Type 2 versus type 1 fibres from human leg muscle before training (vitamin C and E group)

Leg muscle fibres from young men, sampled before sprint interval training in the group later given vitamin C and E, were typed by western blot and pooled into type 2 (fast) and type 1 (slow) samples for label-free mass spectrometry. The two fibre types use different isoforms of the contractile machinery and differ in reliance on glycolytic versus oxidative metabolism.

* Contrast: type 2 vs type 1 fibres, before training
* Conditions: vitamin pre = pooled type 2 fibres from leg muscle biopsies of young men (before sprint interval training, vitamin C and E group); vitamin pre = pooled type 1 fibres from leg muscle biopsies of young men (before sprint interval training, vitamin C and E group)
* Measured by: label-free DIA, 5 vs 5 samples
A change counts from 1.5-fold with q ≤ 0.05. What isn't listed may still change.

Of 1856 proteins tested, 74 were higher and 58 lower in “vitamin pre” than in “vitamin pre”.

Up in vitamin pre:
* UTRN – Utrophin | 40×, 4/4 agree
* TNNT3 – Troponin T, fast skeletal muscle | 38×, 5/5 agree
* TNNI2 – Troponin I, fast skeletal muscle | 36×, 5/5 agree
* MYH2 – Myosin-2 | 34×, 5/5 agree
* TNNC2 – Troponin C, skeletal muscle | 31×, 5/5 agree
* MYH1 – Myosin-1 | 29×, 5/5 agree
* MYBPC2 – Myosin-binding protein C, fast-type | 25×, 5/5 agree
* MYL11 – Myosin regulatory light chain 11 | 17×, 5/5 agree
* ACTN3 – Alpha-actinin-3 | 11×, 5/5 agree
* CLPP – ATP-dependent Clp protease proteolytic subunit, mitochondrial | 5.2×, 4/4 agree
* MYL1 – Myosin light chain 1/3, skeletal muscle isoform | 3.5×, 5/5 agree
* NIBAN1 – Protein Niban 1 | 3.4×, 3/3 agree
* PDLIM7 – PDZ and LIM domain protein 7 | 3.3×, 5/5 agree
* ATP2A1 – Sarcoplasmic/endoplasmic reticulum calcium ATPase 1 | 3.1×, 5/5 agree
* LDHA – L-lactate dehydrogenase A chain | 2.9×, 5/5 agree
* AK1 – Adenylate kinase isoenzyme 1 | 2.8×, 5/5 agree
* PRKAG3 – 5'-AMP-activated protein kinase subunit gamma-3 | 2.7×, 3/3 agree
* CD38 – ADP-ribosyl cyclase/cyclic ADP-ribose hydrolase 1 | 2.7×, 4/4 agree
* ARPC5L – Actin-related protein 2/3 complex subunit 5-like protein | 2.5×, 4/4 agree
* PHKA1 – Phosphorylase b kinase regulatory subunit alpha, skeletal muscle isoform | 2.5×, 5/5 agree
* MYH13 – Myosin-13 | 2.4×, 5/5 agree
* ABRA – Actin-binding Rho-activating protein | 2.4×, 4/4 agree
* PGK1 – Phosphoglycerate kinase 1 | 2.3×, 5/5 agree
* S100A13 – Protein S100-A13 | 2.3×, 5/5 agree
* ENO2 – Gamma-enolase | 2.2×, 5/5 agree
* PHKB – Phosphorylase b kinase regulatory subunit beta | 2.1×, 5/5 agree
* PHKG1 – Phosphorylase b kinase gamma catalytic chain, skeletal muscle/heart isoform | 2.1×, 5/5 agree
* ENO3 – Beta-enolase | 2×, 5/5 agree
* SLC16A3 – Monocarboxylate transporter 4 | 2×, 3/3 agree
* RCSD1 – CapZ-interacting protein | 2×, 5/5 agree
* CASQ1 – Calsequestrin-1 | 2×, 5/5 agree
* PYGL – Glycogen phosphorylase, liver form | 2×, 5/5 agree
* NT5C1A – Cytosolic 5'-nucleotidase 1A | 1.9×, 5/5 agree
* MAPRE1 – Microtubule-associated protein RP/EB family member 1 | 1.9×, 4/4 agree
* GPD2 – Glycerol-3-phosphate dehydrogenase, mitochondrial | 1.9×, 5/5 agree
* JPH1 – Junctophilin-1 | 1.9×, 5/5 agree
* ALDOA – Fructose-bisphosphate aldolase A | 1.9×, 5/5 agree
* DEPTOR – DEP domain-containing mTOR-interacting protein | 1.9×, 5/5 agree
* CACNG1 – Voltage-dependent calcium channel gamma-1 subunit | 1.9×, 5/5 agree
* BPGM – Bisphosphoglycerate mutase | 1.8×, 5/5 agree
* UNC45B – Protein unc-45 homolog B | 1.8×, 5/5 agree
* TALDO1 – Transaldolase | 1.8×, 5/5 agree
* CARNS1 – Carnosine synthase 1 | 1.8×, 4/4 agree
* AQP4 – Aquaporin-4 | 1.8×, 4/4 agree
* PKM – Pyruvate kinase PKM | 1.8×, 5/5 agree
* GPD1 – Glycerol-3-phosphate dehydrogenase [NAD(+)], cytoplasmic | 1.8×, 5/5 agree
* FBP2 – Fructose-1,6-bisphosphatase isozyme 2 | 1.8×, 5/5 agree
* PYGM – Glycogen phosphorylase, muscle form | 1.8×, 5/5 agree
* KHDRBS1 – KH domain-containing, RNA-binding, signal transduction-associated protein 1 | 1.8×, 4/4 agree
* PPP3CB – Serine/threonine-protein phosphatase 2B catalytic subunit beta isoform | 1.7×, 5/5 agree
* SGCB – Beta-sarcoglycan | 1.7×, 5/5 agree
* DNPH1 – 5-hydroxymethyl-dUMP N-hydrolase | 1.7×, 5/5 agree
* GAPDH – Glyceraldehyde-3-phosphate dehydrogenase | 1.7×, 5/5 agree
* TPI1 – Triosephosphate isomerase | 1.7×, 5/5 agree
* GPI – Glucose-6-phosphate isomerase | 1.7×, 5/5 agree
* PRPS1 – Ribose-phosphate pyrophosphokinase 1 | 1.7×, 5/5 agree
* TMT1A – Thiol S-methyltransferase TMT1A | 1.7×, 5/5 agree
* PFKM – ATP-dependent 6-phosphofructokinase, muscle type | 1.7×, 5/5 agree
* HMOX2 – Heme oxygenase 2 | 1.7×, 4/4 agree
* SNTB1 – Beta-1-syntrophin | 1.6×, 5/5 agree
* TECR – Very-long-chain enoyl-CoA reductase | 1.6×, 5/5 agree
* PGAM2 – Phosphoglycerate mutase 2 | 1.6×, 5/5 agree
* SUGT1 – Protein SGT1 homolog | 1.6×, 5/5 agree
* AGL – Glycogen debranching enzyme | 1.6×, 5/5 agree
* DDAH1 – N(G),N(G)-dimethylarginine dimethylaminohydrolase 1 | 1.6×, 5/5 agree
* ALDH1L1 – Cytosolic 10-formyltetrahydrofolate dehydrogenase | 1.6×, 5/5 agree
* CACNB1 – Voltage-dependent L-type calcium channel subunit beta-1 | 1.6×, 5/5 agree
* PACSIN3 – Protein kinase C and casein kinase substrate in neurons protein 3 | 1.6×, 5/5 agree
* NAMPT – Nicotinamide phosphoribosyltransferase | 1.6×, 5/5 agree
* TPM1 – Tropomyosin alpha-1 chain | 1.6×, 5/5 agree
* DUSP3 – Dual specificity protein phosphatase 3 | 1.6×, 5/5 agree
* BSG – Basigin | 1.5×, 5/5 agree
* JPH2 – Junctophilin-2 | 1.5×, 5/5 agree
* CACNA1S – Voltage-dependent L-type calcium channel subunit alpha-1S | 1.5×, 5/5 agree

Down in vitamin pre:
* TNNT1 – Troponin T, slow skeletal muscle | 21×, 5/5 agree
* TNNI1 – Troponin I, slow skeletal muscle | 20×, 5/5 agree
* TNNC1 – Troponin C, slow skeletal and cardiac muscles | 19×, 5/5 agree
* MYH6 – Myosin-6 | 18×, 5/5 agree
* MYL3 – Myosin light chain 3 | 17×, 5/5 agree
* MYL6B – Myosin light chain 6B | 15×, 5/5 agree
* TPM3 – Tropomyosin alpha-3 chain | 14×, 5/5 agree
* MYL5 – Myosin light chain 5 | 13×, 5/5 agree
* MYH7 – Myosin-7 | 13×, 5/5 agree
* MYL2 – Myosin regulatory light chain 2, ventricular/cardiac muscle isoform | 12×, 5/5 agree
* ATP2A2 – Sarcoplasmic/endoplasmic reticulum calcium ATPase 2 | 11×, 5/5 agree
* MYOZ2 – Myozenin-2 | 9.1×, 5/5 agree
* DPT – Dermatopontin | 6.1×, 5/5 agree
* DNM2 – Dynamin-2 | 4.1×, 4/5 agree
* LDHB – L-lactate dehydrogenase B chain | 4.1×, 5/5 agree
* PDLIM1 – PDZ and LIM domain protein 1 | 3.9×, 5/5 agree
* CRYM – Ketimine reductase mu-crystallin | 3.9×, 2/2 agree
* CASQ2 – Calsequestrin-2 | 3.6×, 5/5 agree
* HSPB6 – Heat shock protein beta-6 | 3.5×, 5/5 agree
* ATP1B4 – Protein ATP1B4 | 3.1×, 5/5 agree
* PGM5 – Phosphoglucomutase-like protein 5 | 2.8×, 5/5 agree
* CES2 – Cocaine esterase | 2.7×, 5/5 agree
* COX7A2 – Cytochrome c oxidase subunit 7A2, mitochondrial | 2.7×, 5/5 agree
* CYB5R1 – NADH-cytochrome b5 reductase 1 | 2.5×, 5/5 agree
* DPYSL3 – Dihydropyrimidinase-related protein 3 | 2.4×, 5/5 agree
* AKR1C3 – Aldo-keto reductase family 1 member C3 | 2.4×, 5/5 agree
* IDI2 – Isopentenyl-diphosphate delta-isomerase 2 | 2.4×, 5/5 agree
* MAOA – Amine oxidase [flavin-containing] A | 2.2×, 4/4 agree
* SLC35A4 – SLC35A4 upstream open reading frame protein | 2.1×, 4/4 agree
* MCU – Calcium uniporter protein, mitochondrial | 2.1×, 5/5 agree
* FAM98A – Protein FAM98A | 2.1×, 4/4 agree
* PLIN5 – Perilipin-5 | 2.1×, 4/4 agree
* NARS2 – Asparaginyl-tRNA synthetase | 2×, 4/4 agree
* AKR1C2 – Aldo-keto reductase family 1 member C2 | 2×, 5/5 agree
* B2M – Beta-2-microglobulin | 1.9×, 5/5 agree
* LMOD2 – Leiomodin-2 | 1.9×, 5/5 agree
* FABP3 – Fatty acid-binding protein, heart | 1.9×, 5/5 agree
* AUH – Methylglutaconyl-CoA hydratase, mitochondrial | 1.8×, 5/5 agree
* ECI2 – Enoyl-CoA delta isomerase 2 | 1.8×, 5/5 agree
* XIRP1 – Xin actin-binding repeat-containing protein 1 | 1.7×, 5/5 agree
* CPT1B – Carnitine O-palmitoyltransferase 1, muscle isoform | 1.7×, 5/5 agree
* BDH1 – D-beta-hydroxybutyrate dehydrogenase, mitochondrial | 1.7×, 5/5 agree
* ECH1 – Delta(3,5)-Delta(2,4)-dienoyl-CoA isomerase, mitochondrial | 1.7×, 5/5 agree
* MYOM3 – Myomesin-3 | 1.7×, 5/5 agree
* HADHB – Trifunctional enzyme subunit beta, mitochondrial | 1.7×, 5/5 agree
* ACADS – Short-chain specific acyl-CoA dehydrogenase, mitochondrial | 1.7×, 5/5 agree
* ME2 – NAD-dependent malic enzyme, mitochondrial | 1.7×, 4/4 agree
* COX6C – Cytochrome c oxidase subunit 6C | 1.6×, 5/5 agree
* CRYAB – Alpha-crystallin B chain | 1.6×, 5/5 agree
* H1-4/H1-3/H1-2 – Histone H1.4 | 1.6×, 5/5 agree
* DBI – Acyl-CoA-binding protein | 1.6×, 5/5 agree
* TMLHE – Trimethyllysine dioxygenase, mitochondrial | 1.6×, 5/5 agree
* HADHA – Trifunctional enzyme subunit alpha, mitochondrial | 1.6×, 5/5 agree
* DCXR – L-xylulose reductase | 1.5×, 5/5 agree
* COQ8A – Atypical kinase COQ8A, mitochondrial | 1.5×, 5/5 agree
* SERPINB6 – Serpin B6 | 1.5×, 5/5 agree
* SPRYD4 – SPRY domain-containing protein 4 | 1.5×, 5/5 agree
* ANKRD2 – Ankyrin repeat domain-containing protein 2 | 1.5×, 5/5 agree

Fast contractile isoforms (MYH2, MYH1, TNNT3, TNNI2, TNNC2, MYBPC2, ACTN3) and SERCA1 are higher in type 2 fibres, together with glycolytic enzymes and all three phosphorylase kinase subunits shown. Slow troponins, MYH7, SERCA2, calsequestrin-2 and LDHB are lower, as is the muscle isoform of carnitine palmitoyltransferase 1, reflecting the greater fatty-acid oxidation of type 1 fibres.